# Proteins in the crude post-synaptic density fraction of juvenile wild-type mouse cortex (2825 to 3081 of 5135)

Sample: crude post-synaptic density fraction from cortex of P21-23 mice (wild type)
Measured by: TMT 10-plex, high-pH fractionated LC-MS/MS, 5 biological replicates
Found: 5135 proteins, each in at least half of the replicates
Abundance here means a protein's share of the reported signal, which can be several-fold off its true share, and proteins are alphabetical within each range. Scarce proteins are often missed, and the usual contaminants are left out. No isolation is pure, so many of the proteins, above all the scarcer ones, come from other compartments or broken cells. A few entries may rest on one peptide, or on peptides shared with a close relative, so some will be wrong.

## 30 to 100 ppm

| Symbol | Description | Usual location |
| --- | --- | --- |
| Abcf1 | ATP-binding cassette sub-family F member 1 | cytoplasm and nucleus |
| Aco1 | Cytoplasmic aconitate hydratase | cytoplasm and cytosol |
| Acot11 | Acyl-coenzyme A thioesterase 11 | mitochondrion and cytoplasm |
| Adcy2 | Adenylate cyclase type 2 | membrane and cell membrane |
| Adcy3 | Adenylate cyclase type 3 | cell membrane and cell projection |
| Adcy8 | Adenylate cyclase type 8 | cell membrane and basolateral cell membrane |
| Ago1 | Protein argonaute-1 | cytoplasm and p-body |
| Aip | AH receptor-interacting protein | cytoplasm |
| Ak2 | Adenylate kinase 2, mitochondrial | mitochondrion |
| Akt3 | RAC-gamma serine/threonine-protein kinase | nucleus and cytoplasm |
| Amigo1 | Amphoterin-induced protein 1 | cell membrane and perikaryon |
| Ampd3 | AMP deaminase 3 |  |
| Anapc7 | Anaphase-promoting complex subunit 7 | cytoplasm and cytoskeleton |
| Ano8 | Anoctamin-8 | cell membrane |
| Ap3s2 | AP-3 complex subunit sigma-2 | Golgi and cytoplasmic vesicle membrane |
| Apool | MICOS complex subunit Mic27 | mitochondrion |
| Arl3 | ADP-ribosylation factor-like protein 3 | Golgi and cytoplasm |
| Asl | Argininosuccinate lyase |  |
| Atg13 | Autophagy-related protein 13 | cytoplasm and cytosol |
| Aup1 | Lipid droplet-regulating VLDL assembly factor AUP1 | endoplasmic reticulum and lipid droplet |
| B3gat1 | Galactosylgalactosylxylosylprotein 3-beta-glucuronosyltransferase 1 | Golgi and secreted |
| B4gat1 | Beta-1,4-glucuronyltransferase 1 | Golgi |
| Bicd1 | Protein bicaudal D homolog 1 | Golgi |
| Brox | BRO1 domain-containing protein BROX | nucleus |
| Bud31 | Protein BUD31 homolog | nucleus |
| Calcoco1 | Calcium-binding and coiled-coil domain-containing protein 1 | cytoplasm and nucleus |
| Camta2 | Calmodulin-binding transcription activator 2 | nucleus |
| Ccdc136 | Coiled-coil domain-containing protein 136 | cytoplasmic vesicle and secretory vesicle |
| Ccdc22 | Coiled-coil domain-containing protein 22 | endosome and cytoplasm |
| Ccser2 | Serine-rich coiled-coil domain-containing protein 2 | cytoplasm and cytoskeleton |
| Cd55 | Complement decay-accelerating factor, GPI-anchored | cell membrane |
| Cdc5l | Cell division cycle 5-like protein | nucleus and cytoplasm |
| Cdc73 | Parafibromin | nucleus |
| Cep68 | Centrosomal protein of 68 kDa | cytoplasm and cytoskeleton |
| Chm | Rab proteins geranylgeranyltransferase component A 1 | cytoplasm and cytosol |
| Chmp3 | Charged multivesicular body protein 3 | cytoplasm and cytosol |
| Chmp5 | Charged multivesicular body protein 5 | cytoplasm and cytosol |
| Cirbp | Cold-inducible RNA-binding protein | nucleus and nucleoplasm |
| Ckb | Creatine kinase B-type | cytoplasm and cytosol |
| Clcc1 | Chloride channel CLIC-like protein 1 | endoplasmic reticulum |
| Cmtr1 | Cap-specific mRNA (nucleoside-2'-O-)-methyltransferase 1 | nucleus |
| Cnot11 | CCR4-NOT transcription complex subunit 11 | cytoplasm and nucleus |
| Cntrob | Centrobin | cytoplasm and cytoskeleton |
| Coa3 | Cytochrome c oxidase assembly factor 3 homolog, mitochondrial | mitochondrion |
| Coa7 | Cytochrome c oxidase assembly factor 7 | mitochondrion |
| Cox15 | Heme A synthase COX15 | mitochondrion |
| Cpne4 | Copine-4 |  |
| Cryzl2 | Quinone oxidoreductase-like protein 2 |  |
| Csrp1 | Cysteine and glycine-rich protein 1 | nucleus |
| Cul9 | Cullin-9 | cytoplasm |
| Dctn6 | Dynactin subunit 6 | cytoplasm and cytoskeleton |
| Dido1 | Death-inducer obliterator 1 | cytoplasm and nucleus |
| Dlg1 | Disks large homolog 1 | cell membrane and basolateral cell membrane |
| Dnajb6 | DnaJ homolog subfamily B member 6 | cytoplasm and perinuclear region |
| Dnpep | Aspartyl aminopeptidase | cytoplasm |
| Dop1a | Protein DOP1A | Golgi |
| Dzip3 | E3 ubiquitin-protein ligase DZIP3 | cytoplasm |
| Egfr | Epidermal growth factor receptor | cell membrane and endoplasmic reticulum |
| Eloc | Elongin-C | nucleus |
| Elp3 | Elongator complex protein 3 | cytoplasm and nucleus |
| Endod1 | Endonuclease domain-containing 1 protein | secreted |
| Endog | Endonuclease G, mitochondrial | mitochondrion |
| Eno3 | Beta-enolase | cytoplasm |
| Ephb6 | Ephrin type-B receptor 6 | cell membrane and secreted |
| Erlec1 | Endoplasmic reticulum lectin 1 | endoplasmic reticulum |
| Esyt1 | Extended synaptotagmin-1 | endoplasmic reticulum and cell membrane |
| Exd2 | Exonuclease 3'-5' domain-containing protein 2 | mitochondrion and nucleus |
| Fam162a | Protein FAM162A | mitochondrion |
| Fbxo10 | F-box only protein 10 | cytoplasm |
| Fcho1 | F-BAR domain only protein 1 | membrane and clathrin-coated pit |
| Fchsd2 | F-BAR and double SH3 domains protein 2 | cytoplasm and cell junction |
| Fgf14 | Fibroblast growth factor 14 | nucleus |
| Fkbp1a | Peptidyl-prolyl cis-trans isomerase FKBP1A | cytoplasm and cytosol |
| Garem1 | GRB2-associated and regulator of MAPK protein |  |
| Gde1 | Glycerophosphodiester phosphodiesterase 1 | cell membrane and cytoplasmic vesicle membrane |
| Gemin5 | Gem-associated protein 5 | nucleus and nucleoplasm |
| Ggt7 | Glutathione hydrolase 7 | membrane |
| Glra2 | Glycine receptor subunit alpha-2 | postsynaptic cell membrane and synapse |
| Gpd1 | Glycerol-3-phosphate dehydrogenase [NAD(+)], cytoplasmic | cytoplasm |
| Grk3 | G protein-coupled receptor kinase 3 | postsynapse and presynapse |
| Gspt2 | Eukaryotic peptide chain release factor GTP-binding subunit ERF3B | cytoplasm |
| Gstm1 | Glutathione S-transferase Mu 1 | cytoplasm |
| Hars1 | Histidine--tRNA ligase, cytoplasmic | cytoplasm |
| Hbb-b1 | Hemoglobin subunit beta-1 |  |
| Hdac2 | Histone deacetylase 2 | nucleus and cytoplasm |
| Hdhd3 | Haloacid dehalogenase-like hydrolase domain-containing protein 3 |  |
| Hmgn1 | Non-histone chromosomal protein HMG-14 | nucleus and cytoplasm |
| Hs2st1 | Heparan sulfate 2-O-sulfotransferase 1 | Golgi |
| Hsd17b11 | Estradiol 17-beta-dehydrogenase 11 | endoplasmic reticulum and lipid droplet |
| Htra1 | Serine protease HTRA1 | cell membrane and secreted |
| Igbp1 | Immunoglobulin-binding protein 1 | cytoplasm |
| Igsf3 | Immunoglobulin superfamily member 3 | membrane |
| Impact | Protein IMPACT | cytoplasm |
| Inppl1 | Phosphatidylinositol 3,4,5-trisphosphate 5-phosphatase 2 | cytoplasm and cytosol |
| Ipcef1 | Interactor protein for cytohesin exchange factors 1 | cytoplasm and cell membrane |
| Kcnd1 | A-type voltage-gated potassium channel KCND1 | cell membrane |
| Kcnip4 | Kv channel-interacting protein 4 | cell membrane and cytoplasm |
| Kcnj3 | G protein-activated inward rectifier potassium channel 1 | membrane |
| Kcnq4 | Potassium voltage-gated channel subfamily KQT member 4 | basal cell membrane |
| Kctd3 | BTB/POZ domain-containing protein KCTD3 | cell membrane |
| Kiaa1671 | Uncharacterized protein KIAA1671 |  |
| Kifc3 | Kinesin-like protein KIFC3 | cytoplasm and cytoskeleton |
| Kndc1 | Kinase non-catalytic C-lobe domain-containing protein 1 | cell projection and dendrite |
| Llgl1 | Lethal(2) giant larvae protein homolog 1 | early endosome membrane and Golgi |
| Lrfn1 | Leucine-rich repeat and fibronectin type III domain-containing protein 1 | membrane and synapse |
| Lsm11 | U7 snRNA-associated Sm-like protein LSm11 | nucleus |
| Lsm14a | Protein LSM14 homolog A | cytoplasm and p-body |
| Lsm14b | Protein LSM14 homolog B | cytoplasm and cytoplasmic ribonucleoprotein granule |
| Mfn1 | Mitofusin-1 | mitochondrion |
| Mical1 | [F-actin]-monooxygenase MICAL1 | cytoplasm and cytoskeleton |
| Mical2 | [F-actin]-monooxygenase MICAL2 | cytoplasm and nucleus |
| Micall1 | MICAL-like protein 1 | recycling endosome membrane and late endosome membrane |
| Mpp1 | 55 kDa erythrocyte membrane protein | cell membrane and cell projection |
| Mpst | 3-mercaptopyruvate sulfurtransferase | cytoplasm and mitochondrion |
| Mrpl40 | Large ribosomal subunit protein mL40 | mitochondrion |
| Mrpl55 | Large ribosomal subunit protein mL55 | mitochondrion |
| Mrps11 | Small ribosomal subunit protein uS11m | mitochondrion |
| Mrps24 | Small ribosomal subunit protein uS3m | mitochondrion |
| Mrps30 | Large ribosomal subunit protein mL65 | mitochondrion |
| Mtmr10 | Myotubularin-related protein 10 |  |
| Mtmr3 | Phosphatidylinositol-3,5-bisphosphate 3-phosphatase MTMR3 | cytoplasm and cytosol |
| Mtmr7 | Phosphatidylinositol-3-phosphate phosphatase MTMR7 | cytoplasm and endomembrane system |
| Myh11 | Myosin-11 | melanosome and cytoplasm |
| Myo5b | Unconventional myosin-Vb | cytoplasm |
| N4bp3 | NEDD4-binding protein 3 | cytoplasmic vesicle and cell projection |
| Naa15 | N-alpha-acetyltransferase 15, NatA auxiliary subunit | cytoplasm and nucleus |
| Naxd | ATP-dependent (S)-NAD(P)H-hydrate dehydratase | mitochondrion |
| Ncor1 | Nuclear receptor corepressor 1 | nucleus |
| Ndufaf1 | Complex I intermediate-associated protein 30, mitochondrial | mitochondrion |
| Ndufaf2 | NADH dehydrogenase [ubiquinone] 1 alpha subcomplex assembly factor 2 | mitochondrion |
| Nemf | Ribosome quality control complex subunit NEMF | cytoplasm and cytosol |
| Nfix | Nuclear factor 1 X-type | nucleus |
| Nln | Neurolysin, mitochondrial | mitochondrion and cytoplasm |
| Nptx2 | Neuronal pentraxin-2 | secreted |
| Nras | GTPase NRas | cell membrane and Golgi |
| Nrbp2 | Nuclear receptor-binding protein 2 | cytoplasm |
| Nudc | Nuclear migration protein nudC | cytoplasm and cytoskeleton |
| Nup214 | Nuclear pore complex protein Nup214 | nucleus and nuclear pore complex |
| Nxph1 | Neurexophilin-1 | secreted |
| Osbpl10 | Oxysterol-binding protein-related protein 10 | cytoplasm and cytoskeleton |
| P2ry12 | P2Y purinoceptor 12 | cell membrane |
| Pacsin2 | Protein kinase C and casein kinase substrate in neurons protein 2 | cytoplasm and cytoskeleton |
| Paqr9 | Membrane progesterone receptor epsilon | cell membrane |
| Pcdhb14 | Protocadherin beta-14 | cell membrane |
| Pcsk2 | Neuroendocrine convertase 2 | cytoplasmic vesicle and secretory vesicle |
| Pdia4 | Protein disulfide-isomerase A4 | endoplasmic reticulum and melanosome |
| Pdk2 | [Pyruvate dehydrogenase (acetyl-transferring)] kinase isozyme 2, mitochondrial | mitochondrion |
| Pdlim7 | PDZ and LIM domain protein 7 | cytoplasm and cytoskeleton |
| Pex14 | Peroxisomal membrane protein PEX14 | peroxisome |
| Pgd | 6-phosphogluconate dehydrogenase, decarboxylating | cytoplasm |
| Phactr3 | Phosphatase and actin regulator 3 | nucleus |
| Phka1 | Phosphorylase b kinase regulatory subunit alpha, skeletal muscle isoform | cell membrane |
| Phkb | Phosphorylase b kinase regulatory subunit beta | cell membrane |
| Pigt | GPI-anchor transamidase component PIGT | endoplasmic reticulum |
| Pik3r1 | Phosphatidylinositol 3-kinase regulatory subunit alpha |  |
| Pip5k1a | Phosphatidylinositol 4-phosphate 5-kinase type-1 alpha | cell membrane and cytoplasm |
| Plekhh1 | Pleckstrin homology domain-containing family H member 1 |  |
| Plpbp | Pyridoxal phosphate homeostasis protein |  |
| Poldip2 | Polymerase delta-interacting protein 2 | mitochondrion and nucleus |
| Ppm1l | Protein phosphatase 1L | membrane |
| Ppp1cb | Serine/threonine-protein phosphatase PP1-beta catalytic subunit | cytoplasm and nucleus |
| Ppp1r16b | Protein phosphatase 1 regulatory inhibitor subunit 16B | cell membrane and nucleus |
| Ppp5c | Serine/threonine-protein phosphatase 5 | nucleus and cytoplasm |
| Prepl | Prolyl endopeptidase-like | cytoplasm and cytosol |
| Prkaa2 | 5'-AMP-activated protein kinase catalytic subunit alpha-2 | cytoplasm and nucleus |
| Prpf8 | Pre-mRNA-processing-splicing factor 8 | nucleus |
| Ptdss1 | Phosphatidylserine synthase 1 | endoplasmic reticulum |
| Ptpn12 | Tyrosine-protein phosphatase non-receptor type 12 | cytoplasm and cell junction |
| Ptpn5 | Tyrosine-protein phosphatase non-receptor type 5 | endoplasmic reticulum and cytoplasm |
| Ptprr | Receptor-type tyrosine-protein phosphatase R | cell membrane and cytoplasm |
| Puf60 | Poly(U)-binding-splicing factor PUF60 | nucleus |
| Pygm | Glycogen phosphorylase, muscle form |  |
| Rab24 | Ras-related protein Rab-24 | cytoplasm and cytosol |
| Rab4a | Ras-related protein Rab-4A | membrane and cytoplasm |
| Rab5b | Ras-related protein Rab-5B | cell membrane and early endosome membrane |
| Rasa2 | Ras GTPase-activating protein 2 | cell membrane |
| Rbm39 | RNA-binding protein 39 | nucleus |
| Rit2 | GTP-binding protein Rit2 | nucleus and cell membrane |
| Rmnd5a | E3 ubiquitin-protein ligase RMND5A | nucleus and nucleoplasm |
| Rnf112 | RING finger protein 112 | membrane and cytoplasm |
| Rnf123 | E3 ubiquitin-protein ligase RNF123 | cytoplasm |
| Rps6ka4 | Ribosomal protein S6 kinase alpha-4 | nucleus |
| Rspry1 | RING finger and SPRY domain-containing protein 1 | secreted |
| Rundc3b | RUN domain-containing protein 3B |  |
| Saraf | Store-operated calcium entry-associated regulatory factor | endoplasmic reticulum |
| Sart3 | Spliceosome associated factor 3, U4/U6 recycling protein | nucleus and nucleoplasm |
| Scn1b | Sodium channel regulatory subunit beta-1 | cell membrane and perikaryon |
| Scyl1 | N-terminal kinase-like protein | cytoplasm and cytoskeleton |
| Sec24a | Protein transport protein Sec24A | cytoplasmic vesicle and copii-coated vesicle membrane |
| Setd3 | Actin-histidine N-methyltransferase | cytoplasm and nucleus |
| Sf1 | Splicing factor 1 | nucleus |
| Sf3a1 | Splicing factor 3A subunit 1 | nucleus |
| Sf3b1 | Splicing factor 3B subunit 1 | nucleus |
| Sh3bgrl2 | SH3 domain-binding glutamic acid-rich-like protein 2 | nucleus |
| Shfl | Shiftless antiviral inhibitor of ribosomal frameshifting protein homolog | cytoplasm and nucleus |
| Slain2 | SLAIN motif-containing protein 2 | cytoplasm and cytoskeleton |
| Slc44a1 | Choline transporter-like protein 1 | cell membrane and mitochondrion |
| Smap2 | Stromal membrane-associated protein 2 | cytoplasm |
| Smarcb1 | SWI/SNF-related matrix-associated actin-dependent regulator of chromatin subfamily B member 1 | nucleus |
| Sncb | Beta-synuclein | cytoplasm |
| Sntb2 | Beta-2-syntrophin | membrane and cytoplasmic vesicle |
| Snx12 | Sorting nexin-12 | membrane |
| Snx16 | Sorting nexin-16 | early endosome membrane and late endosome membrane |
| Spata2l | Spermatogenesis-associated protein 2-like protein |  |
| Srgap1 | SLIT-ROBO Rho GTPase-activating protein 1 |  |
| Srp9 | Signal recognition particle 9 kDa protein | cytoplasm |
| Srsf4 | Serine/arginine-rich splicing factor 4 | nucleus |
| St13 | Hsc70-interacting protein | cytoplasm |
| Stim1 | Stromal interaction molecule 1 | cell membrane and endoplasmic reticulum |
| Strap | Serine-threonine kinase receptor-associated protein | cytoplasm and nucleus |
| Strip2 | Striatin-interacting proteins 2 | cytoplasm |
| Stx17 | Syntaxin-17 | endoplasmic reticulum and smooth endoplasmic reticulum membrane |
| Suclg2 | Succinate--CoA ligase [GDP-forming] subunit beta, mitochondrial | mitochondrion |
| Sypl1 | Synaptophysin-like protein 1 | cytoplasmic vesicle membrane and melanosome |
| Syt16 | Synaptotagmin-16 |  |
| Tbc1d10a | TBC1 domain family member 10A | cell projection and microvillus |
| Tbcc | Tubulin-specific chaperone C | cytoplasm |
| Tbr1 | T-box brain protein 1 | nucleus |
| Tcea1 | Transcription elongation factor A protein 1 | nucleus |
| Tefm | Transcription elongation factor, mitochondrial | mitochondrion |
| Tf | Serotransferrin | secreted |
| Timm10 | Mitochondrial import inner membrane translocase subunit Tim10 | mitochondrion |
| Tk2 | Thymidine kinase 2, mitochondrial | mitochondrion |
| Tm2d1 | TM2 domain-containing protein 1 | membrane |
| Tmem163 | Transmembrane protein 163 | cytoplasmic vesicle and secretory vesicle |
| Tmem214 | Transmembrane protein 214 | endoplasmic reticulum |
| Tmem38a | Trimeric intracellular cation channel type A | sarcoplasmic reticulum membrane and nucleus |
| Tmpo | Lamina-associated polypeptide 2, isoforms beta/delta/epsilon/gamma | nucleus and chromosome |
| Tollip | Toll-interacting protein | cytoplasm and endosome |
| Tpm1 | Tropomyosin alpha-1 chain | cytoplasm and cytoskeleton |
| Tprn | Taperin | cell projection and stereocilium |
| Trafd1 | TRAF-type zinc finger domain-containing protein 1 |  |
| Trappc13 | Trafficking protein particle complex subunit 13 |  |
| Ttll12 | Tubulin--tyrosine ligase-like protein 12 | cytoplasm and midbody |
| Ubac2 | Ubiquitin-associated domain-containing protein 2 | endoplasmic reticulum |
| Ubr3 | E3 ubiquitin-protein ligase UBR3 | membrane |
| Uevld | Ubiquitin-conjugating enzyme E2 variant 3 |  |
| Usp12 | Ubiquitin carboxyl-terminal hydrolase 12 | nucleus and cytoplasm |
| Usp47 | Ubiquitin carboxyl-terminal hydrolase 47 | cytoplasm |
| Usp6nl | USP6 N-terminal-like protein | Golgi and cytoplasmic vesicle |
| Vars2 | Valine--tRNA ligase, mitochondrial | mitochondrion |
| Vcam1 | Vascular cell adhesion protein 1 | cell membrane and secreted |
| Vezt | Vezatin | cell membrane and cell projection |
| Vps28 | Vacuolar protein sorting-associated protein 28 homolog | cell membrane and late endosome membrane |
| Vps33b | Vacuolar protein sorting-associated protein 33B | late endosome membrane and lysosome |
| Vps35 | Vacuolar protein sorting-associated protein 35 | cytoplasm and membrane |
| Vps39 | Vam6/Vps39-like protein | cytoplasm and lysosome |
| Wdr45 | WD repeat domain phosphoinositide-interacting protein 4 | preautophagosomal structure and cytoplasm |
| Xkr6 | XK-related protein 6 | cell membrane |
| Xpo5 | Exportin-5 | nucleus and cytoplasm |
| Xpr1 | Solute carrier family 53 member 1 | cell membrane |
| Yjefn3 | YjeF N-terminal domain-containing protein 3 |  |
| Ythdf2 | YTH domain-containing family protein 2 | cytoplasm and cytosol |
| Znf22 | Zinc finger protein 22 | nucleus |
| Znf512 | Zinc finger protein 512 | nucleus |
| Znf638 | Zinc finger protein 638 | nucleus |
| Znfx1 | NFX1-type zinc finger-containing protein 1 | mitochondrion and cytoplasm |